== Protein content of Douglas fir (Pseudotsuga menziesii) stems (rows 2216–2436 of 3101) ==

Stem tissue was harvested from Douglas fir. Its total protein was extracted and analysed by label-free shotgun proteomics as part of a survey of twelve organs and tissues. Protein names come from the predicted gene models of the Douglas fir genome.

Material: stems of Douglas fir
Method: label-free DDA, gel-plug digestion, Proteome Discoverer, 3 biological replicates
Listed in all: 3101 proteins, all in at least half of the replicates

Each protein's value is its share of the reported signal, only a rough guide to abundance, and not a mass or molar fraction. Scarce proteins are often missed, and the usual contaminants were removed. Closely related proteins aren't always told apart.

ran-binding protein 10-like isoform X2 (PSME_00044683-RA): 27 ppm
lactoylglutathione lyase, putative (PSME_00014221-RA): 27 ppm
splicing factor 3B subunit 3 (PSME_00044892-RA): 27 ppm
caffeic acid 3-O-methyltransferase-like (PSME_00017619-RA): 27 ppm
patellin-6 (PSME_00047618-RA): 27 ppm
lipoamide acyltransferase component of branched-chain alpha-keto acid dehydrogenase complex, mitochondrial isoform X2 (PSME_00053923-RA): 27 ppm
LOW QUALITY PROTEIN: triacylglycerol lipase 2-like (PSME_00011841-RA): 27 ppm
6,7-dimethyl-8-ribityllumazine synthase, chloroplastic (PSME_00052049-RA): 27 ppm
non-specific phospholipase C4 isoform X2 (PSME_00044127-RA): 27 ppm
NAD(P)-binding Rossmann-fold superfamily protein isoform 1 (PSME_00000020-RA): 27 ppm
serine/threonine-protein phosphatase BSL1 homolog isoform X2 (PSME_00014408-RA): 27 ppm
Quinone reductase family protein (PSME_00044559-RA): 27 ppm
glutathione S-transferase F10-like (PSME_00039272-RA): 27 ppm
eukaryotic translation initiation factor 3 subunit C (PSME_00050511-RA): 27 ppm
leucine--tRNA ligase, cytoplasmic (PSME_00000738-RA): 27 ppm
DNA-binding family protein (PSME_00053272-RA): 27 ppm
calcium-dependent protein kinase 1-like (PSME_00004199-RA): 27 ppm
Maf protein-like protein (PSME_00003809-RA): 27 ppm
Multimeric translocon complex in the outer envelope membrane 132 (PSME_00045632-RA): 27 ppm
glucan endo-1,3-beta-glucosidase 11-like isoform X1 (PSME_00034311-RA): 27 ppm
calmodulin (PSME_00047911-RA): 27 ppm
plastocyanin-like domain protein (PSME_00047859-RA): 26 ppm
signal recognition particle subunit SRP68 (PSME_00029091-RA): 26 ppm
probable UDP-arabinose 4-epimerase 2 isoform X1 (PSME_00033974-RA): 26 ppm
urease (PSME_00046769-RA): 26 ppm
caffeoylshikimate esterase-like isoform X1 (PSME_00023630-RA): 26 ppm
mitochondrial carnitine/acylcarnitine carrier-like protein (PSME_00038130-RA): 26 ppm
zeatin O-glucosyltransferase-like (PSME_00052240-RA): 26 ppm
uncharacterized histidine-rich protein DDB_G0274557-like (PSME_00003059-RA): 26 ppm
(-)-germacrene D synthase-like (PSME_00054126-RA): 26 ppm
thioredoxin O1, mitochondrial-like isoform X1 (PSME_00014878-RA): 26 ppm
UDP-D-apiose/UDP-D-xylose synthase 2 (PSME_00032374-RA): 26 ppm
Flavonol synthase (PSME_00018410-RA): 26 ppm
probable aldo-keto reductase 4 (PSME_00045024-RA): 26 ppm
fimbrin-2 (PSME_00026098-RA): 26 ppm
60S ribosomal protein L27a-3 (PSME_00002291-RA): 26 ppm
leucine-rich repeat receptor-like serine/threonine-protein kinase BAM1 (PSME_00040379-RA): 26 ppm
mannose-1-phosphate guanyltransferase alpha isoform X1 (PSME_00007502-RA): 26 ppm
dnaJ homolog subfamily C member 16-like isoform X2 (PSME_00006546-RA): 26 ppm
60S ribosomal protein L36-2-like (PSME_00032528-RA): 26 ppm
PHD finger protein ALFIN-LIKE 4 (PSME_00035785-RA): 26 ppm
nicotinamidase 2 (PSME_00008912-RA): 26 ppm
exosome complex component RRP43-like (PSME_00011217-RA): 26 ppm
isocitrate lyase (PSME_00007869-RA): 26 ppm
NAD-dependent epimerase/dehydratase family protein (PSME_00035206-RA): 26 ppm
aldehyde dehydrogenase family 2 member C4 isoform X2 (PSME_00035677-RA): 25 ppm
eukaryotic translation initiation factor 1A (PSME_00029160-RA): 25 ppm
beta-adaptin-like protein A (PSME_00044312-RA): 25 ppm
heterogeneous nuclear ribonucleoprotein A2 homolog 1 (PSME_00041420-RA): 25 ppm
surfeit locus protein 1 (PSME_00031972-RA): 25 ppm
40S ribosomal protein S6 (PSME_00020471-RA): 25 ppm
chalcone synthase 1 (PSME_00031000-RA): 25 ppm
stem-specific protein TSJT1-like (PSME_00027493-RA): 25 ppm
zinc finger CCCH domain-containing protein 14-like (PSME_00034990-RA): 25 ppm
Uncharacterized protein isoform 2 (PSME_00053489-RA): 25 ppm
deoxyhypusine synthase, putative (PSME_00006287-RA): 25 ppm
translational activator GCN1 (PSME_00006951-RA): 25 ppm
endoglucanase 3-like isoform X1 (PSME_00013360-RA): 25 ppm
ABC transporter F family member 3 (PSME_00003972-RA): 25 ppm
cell division cycle 5-like protein (PSME_00046864-RA): 25 ppm
short-chain dehydrogenase reductase 2a-like isoform 1 (PSME_00040602-RA): 25 ppm
bilirubin oxidase-like (PSME_00016578-RA): 25 ppm
4-coumarate--CoA ligase-like 7 (PSME_00006219-RA): 25 ppm
desumoylating isopeptidase 1-like (PSME_00035616-RA): 25 ppm
L-ascorbate oxidase (PSME_00016421-RA): 25 ppm
serine carboxypeptidase-like enzyme (PSME_00057057-RA): 25 ppm
thaumatin-like protein 1 (PSME_00032520-RA): 25 ppm
LOW QUALITY PROTEIN: probable alanine--tRNA ligase, chloroplastic (PSME_00008088-RA): 25 ppm
pyruvate dehydrogenase (acetyl-transferring) kinase, mitochondrial (PSME_00005016-RA): 25 ppm
splicing factor U2af large subunit B-like isoform X2 (PSME_00019467-RA): 25 ppm
AP-4 complex subunit epsilon isoform X1 (PSME_00049627-RA): 24 ppm
probable signal peptidase complex subunit 2 (PSME_00028919-RA): 24 ppm
probable rhamnogalacturonate lyase B (PSME_00001722-RA): 24 ppm
long chain base biosynthesis protein 2a (PSME_00032582-RA): 24 ppm
1-aminocyclopropane-1-carboxylate oxidase 5-like (PSME_00039780-RA): 24 ppm
probable polygalacturonase (PSME_00027467-RA): 24 ppm
PSME_00045241-RA: 24 ppm
transmembrane emp24 domain-containing protein p24delta3 (PSME_00027005-RA): 24 ppm
protein YLS2-like (PSME_00026704-RA): 24 ppm
protein RRP45A (PSME_00000128-RA): 24 ppm
geranylgeranyl diphosphate reductase, chloroplastic (PSME_00046546-RA): 24 ppm
cullin-4 (PSME_00000790-RA): 24 ppm
dolichyl-diphosphooligosaccharide--protein glycosyltransferase subunit STT3B (PSME_00034634-RA): 24 ppm
Expansin A1, ALPHA 1.2,EXPA1 (PSME_00017836-RA): 24 ppm
Succinate dehydrogenase 5 (PSME_00000880-RA): 24 ppm
FAS-associated factor 2 (PSME_00042934-RA): 24 ppm
ERAD-associated E3 ubiquitin-protein ligase component HRD3A (PSME_00026655-RA): 24 ppm
chaperone protein ClpB1 (PSME_00005341-RA): 24 ppm
persulfide dioxygenase ETHE1 homolog, mitochondrial isoform X3 (PSME_00044729-RA): 24 ppm
alcohol dehydrogenase-like 4 (PSME_00025526-RA): 24 ppm
subtilisin-like protease SBT3.5 (PSME_00029411-RA): 24 ppm
P-loop containing nucleoside triphosphate hydrolases superfamily protein isoform 2 (PSME_00002804-RA): 24 ppm
DEAD-box ATP-dependent RNA helicase 8 (PSME_00029838-RA): 24 ppm
Nuclear transport factor 2 family protein, putative (PSME_00010666-RA): 24 ppm
Asparagine synthetase 3 isoform 3 (PSME_00005603-RA): 24 ppm
electron transporter, putative (PSME_00016521-RA): 24 ppm
histone acetyltransferase HAC1 (PSME_00016862-RA): 24 ppm
receptor-like serine/threonine-protein kinase ALE2 (PSME_00038613-RA): 24 ppm
GMP synthase (PSME_00019243-RA): 24 ppm
ELAV-like protein 1 isoform X2 (PSME_00035113-RA): 24 ppm
protein EXORDIUM-like 2 (PSME_00043533-RA): 24 ppm
peptide-N4-(N-acetyl-beta-glucosaminyl)asparagine amidase A-like isoform X3 (PSME_00030823-RA): 24 ppm
caffeic acid 3-O-methyltransferase (PSME_00018015-RA): 24 ppm
probable hydroxyacylglutathione hydrolase 2, chloroplast-like (PSME_00013870-RA): 23 ppm
Olee1-like protein (PSME_00035373-RA): 23 ppm
TIP41-like protein isoform X1 (PSME_00028689-RA): 23 ppm
Xyloglucan endotransglucosylase/hydrolase protein A precursor, putative (PSME_00048577-RA): 23 ppm
vacuolar protein sorting-associated protein 27 isoform X1 (PSME_00035623-RA): 23 ppm
ATPase family AAA domain-containing protein 3-B (PSME_00023868-RA): 23 ppm
SNF1-related protein kinase regulatory subunit gamma-1-like (PSME_00017555-RA): 23 ppm
ROP interactive partner 5 isoform 2 (PSME_00049394-RA): 23 ppm
probable xyloglucan endotransglucosylase/hydrolase protein 8 (PSME_00000658-RA): 23 ppm
abietadienol/abietadienal oxidase-like (PSME_00025038-RA): 23 ppm
mannosyl-oligosaccharide 1,2-alpha-mannosidase MNS3 isoform X2 (PSME_00004217-RA): 23 ppm
enhancer of mRNA-decapping protein 4 (PSME_00003364-RA): 23 ppm
thiol protease aleurain-like (PSME_00001914-RA): 23 ppm
putative methyltransferase DDB_G0268948 (PSME_00021754-RA): 23 ppm
ribosomal L1 domain-containing protein 1 isoform X1 (PSME_00056819-RA): 23 ppm
serine/threonine-protein phosphatase PP1 isoform X1 (PSME_00034584-RA): 23 ppm
uridine kinase-like protein 1, chloroplastic isoform X2 (PSME_00020289-RA): 23 ppm
transcription elongation factor SPT6 (PSME_00003063-RA): 23 ppm
UF642 l-GalL-responsive protein 1 (PSME_00019732-RA): 23 ppm
UPF0587 protein C1orf123 (PSME_00000982-RA): 23 ppm
probable aldo-keto reductase 1 isoform X2 (PSME_00032877-RA): 23 ppm
internal alternative NAD(P)H-ubiquinone oxidoreductase A1, mitochondrial-like (PSME_00025842-RA): 23 ppm
villin-4 (PSME_00000833-RA): 23 ppm
Periplasmic beta-glucosidase (PSME_00020687-RA): 23 ppm
beta-glucosidase 12-like isoform X2 (PSME_00015091-RA): 23 ppm
cytosolic Fe-S cluster assembly factor NBP35 (PSME_00032929-RA): 23 ppm
guanine nucleotide-binding protein subunit beta-2 (PSME_00019641-RA): 22 ppm
translation initiation factor IF-2, chloroplastic isoform X1 (PSME_00013306-RA): 22 ppm
L-arabinokinase (PSME_00043898-RA): 22 ppm
ENOYL-ACP REDUCTASE 1 family protein (PSME_00003915-RA): 22 ppm
ATP-dependent zinc metalloprotease FTSH 10, mitochondrial-like (PSME_00015939-RA): 22 ppm
threonine--tRNA ligase, mitochondrial-like isoform X1 (PSME_00013356-RA): 22 ppm
phytoene dehydrogenase, chloroplastic/chromoplastic-like isoform X1 (PSME_00054095-RA): 22 ppm
arogenate dehydratase/prephenate dehydratase 1, chloroplastic-like isoform X5 (PSME_00027914-RA): 22 ppm
conserved oligomeric Golgi complex subunit 5 (PSME_00039717-RA): 22 ppm
(RS)-norcoclaurine 6-O-methyltransferase (PSME_00008877-RA): 22 ppm
uncharacterized TPR repeat-containing protein At1g05150-like isoform X1 (PSME_00056090-RA): 22 ppm
3-oxoacyl-synthase III (PSME_00008482-RA): 22 ppm
probable leucine-rich repeat receptor-like protein kinase At1g35710 (PSME_00000155-RA): 22 ppm
vacuolar protein sorting-associated protein 4B-like (PSME_00015638-RA): 22 ppm
Non-specific phospholipase C6 (PSME_00017025-RA): 22 ppm
AAA-type ATPase family protein (PSME_00027658-RA): 22 ppm
leucine--tRNA ligase, cytoplasmic (PSME_00025010-RA): 22 ppm
subtilisin-like protease (PSME_00048388-RA): 22 ppm
benzyl alcohol O-benzoyltransferase (PSME_00044839-RA): 22 ppm
apoptotic chromatin condensation inducer in the nucleus isoform X1 (PSME_00022541-RA): 22 ppm
retinol dehydrogenase 12-like (PSME_00028178-RA): 22 ppm
dynamin-related protein 3A-like (PSME_00009109-RA): 22 ppm
NADP-dependent malic enzyme isoform X1 (PSME_00005832-RA): 22 ppm
LOW QUALITY PROTEIN: GMP synthase (PSME_00018749-RA): 22 ppm
peroxisomal (S)-2-hydroxy-acid oxidase GLO4-like (PSME_00028970-RA): 22 ppm
activator of 90 kDa heat shock protein ATPase homolog (PSME_00044995-RA): 22 ppm
DNA-binding protein DDB_G0278111-like isoform X2 (PSME_00039816-RA): 22 ppm
pyridoxal biosynthesis protein PDX2 (PSME_00000113-RA): 22 ppm
11-beta-hydroxysteroid dehydrogenase 1B (PSME_00004339-RA): 22 ppm
putative formamidase C869.04 isoform X2 (PSME_00001219-RA): 22 ppm
ribonucleoside-diphosphate reductase large subunit isoform X2 (PSME_00019285-RA): 22 ppm
LOW QUALITY PROTEIN: phospholipase A1-IIdelta (PSME_00043872-RA): 22 ppm
ethanolamine-phosphate cytidylyltransferase (PSME_00012560-RA): 22 ppm
pleckstrin homology domain-containing family A member 8-like (PSME_00011074-RA): 21 ppm
mannose-6-phosphate isomerase 1-like (PSME_00035247-RA): 21 ppm
pumilio homolog 1 (PSME_00033160-RA): 21 ppm
4-hydroxy-tetrahydrodipicolinate synthase, chloroplastic-like (PSME_00018127-RA): 21 ppm
RNA polymerase II degradation factor 1-like isoform X3 (PSME_00014007-RA): 21 ppm
Uncharacterized protein isoform 1 (PSME_00044482-RA): 21 ppm
DNA-binding family protein (PSME_00015272-RA): 21 ppm
vacuolar protein sorting-associated protein 26B (PSME_00028297-RA): 21 ppm
Periplasmic beta-glucosidase (PSME_00029794-RA): 21 ppm
extensin (PSME_00005463-RA): 21 ppm
sucrose synthase 2 (PSME_00004213-RA): 21 ppm
putative glucose-6-phosphate 1-epimerase (PSME_00020210-RA): 21 ppm
bifunctional riboflavin kinase/FMN phosphatase (PSME_00032882-RA): 21 ppm
UDP-glucose:glycoprotein glucosyltransferase (PSME_00003125-RA): 21 ppm
translocon-associated protein, beta subunit precursor, putative (PSME_00004120-RA): 21 ppm
methylcrotonoyl-CoA carboxylase subunit alpha, mitochondrial-like (PSME_00006031-RA): 21 ppm
11-beta-hydroxysteroid dehydrogenase 1B (PSME_00004341-RA): 21 ppm
DAG protein, chloroplastic (PSME_00017755-RA): 21 ppm
BAG family molecular chaperone regulator 4 isoform X1 (PSME_00008307-RA): 21 ppm
PSME_00007605-RA: 21 ppm
threonine dehydratase biosynthetic, chloroplastic-like (PSME_00025339-RA): 21 ppm
caleosin isoform X1 (PSME_00005983-RA): 21 ppm
HMG1/2-like protein (PSME_00012287-RA): 21 ppm
60S ribosomal protein L35-like (PSME_00033304-RA): 21 ppm
vacuolar protein sorting-associated protein VTA1 homolog (PSME_00019374-RA): 21 ppm
not_annotated (PSME_00041249-RA): 21 ppm
protein STABILIZED1 (PSME_00049782-RA): 21 ppm
phytochrome-associated serine/threonine-protein phosphatase (PSME_00028437-RA): 20 ppm
alcohol dehydrogenase 1 (PSME_00011205-RA): 20 ppm
short-chain type dehydrogenase/reductase (PSME_00001428-RA): 20 ppm
26S proteasome non-ATPase regulatory subunit 13 homolog B (PSME_00015253-RA): 20 ppm
casein kinase I isoform delta-like (PSME_00014907-RA): 20 ppm
feruloyl CoA ortho-hydroxylase 2-like (PSME_00044121-RA): 20 ppm
CAS1_BOVIN: 20 ppm
60S ribosomal protein L26-1 (PSME_00042725-RA): 20 ppm
phytochrome B (PSME_00035511-RA): 20 ppm
60S ribosomal protein L13-1 (PSME_00045638-RA): 20 ppm
O-fucosyltransferase family protein (PSME_00020472-RA): 20 ppm
PI-PLC X domain-containing protein At5g67130 (PSME_00036137-RA): 20 ppm
LRX1, putative (PSME_00023454-RA): 20 ppm
protein DJ-1 homolog B (PSME_00037875-RA): 20 ppm
proteasome subunit alpha type-6 (PSME_00024378-RA): 20 ppm
not_annotated (PSME_00051862-RA): 20 ppm
peroxidase 31 (PSME_00019923-RA): 20 ppm
plastidial pyruvate kinase 2 (PSME_00011997-RA): 20 ppm
RNA and export factor-binding protein 2 (PSME_00044018-RA): 20 ppm
branchpoint-bridging protein-like (PSME_00017506-RA): 20 ppm
LOW QUALITY PROTEIN: transcription initiation factor IIF subunit alpha-like (PSME_00039652-RA): 20 ppm
thioredoxin domain-containing protein 9 homolog (PSME_00040504-RA): 20 ppm
Signal recognition particle 54 kDa protein (PSME_00038471-RA): 20 ppm
PSME_00019563-RA: 20 ppm
protein translocase subunit SecA, chloroplastic (PSME_00009281-RA): 20 ppm
peptidyl-prolyl cis-trans isomerase CYP40 (PSME_00010934-RA): 20 ppm
hexokinase-1-like (PSME_00032843-RA): 20 ppm
protodermal factor 1-like (PSME_00009554-RA): 20 ppm
60S ribosomal protein L30-like (PSME_00026808-RA): 20 ppm
probable inactive purple acid phosphatase 2 (PSME_00005297-RA): 20 ppm
phenylalanine ammonia-lyase-like (PSME_00010125-RA): 19 ppm
putative cell division cycle ATPase (PSME_00010463-RA): 19 ppm